## Drosophila melanogaster MESK2, GH02495p

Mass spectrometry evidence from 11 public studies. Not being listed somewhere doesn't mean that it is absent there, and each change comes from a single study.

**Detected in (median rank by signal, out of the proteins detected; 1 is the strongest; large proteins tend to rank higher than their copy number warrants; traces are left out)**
• head; #1500 of 5300 (3 studies, 1300 to 1800)
• testis; #1800 of 5700 (1 study)
• whole body; #2000 of 4900 (2 studies, 1300 to 2700)
• S2R+ cells; #2000 of 4200 (1 study)
• larva; #3100 of 5100 (2 studies, 3000 to 3300)
• prepupa; #3900 of 6900 (1 study)

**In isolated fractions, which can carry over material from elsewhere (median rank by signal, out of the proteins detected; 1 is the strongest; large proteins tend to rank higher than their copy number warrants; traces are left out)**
• S2 cells, lipid droplets; #620 of 4100 (1 study)

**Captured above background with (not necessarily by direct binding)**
• streptavidin pull-downs of biotinylated proteins from flies with pan-neuronal expression of TurboID-Rab2; active TurboID-Rab2 Q65L vs inactive TurboID-Rab2 S20N: 6.4× (n=4)

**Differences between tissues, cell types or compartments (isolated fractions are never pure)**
• Drosophila melanogaster; jump muscle vs flight muscle: 1.8× higher (n=2)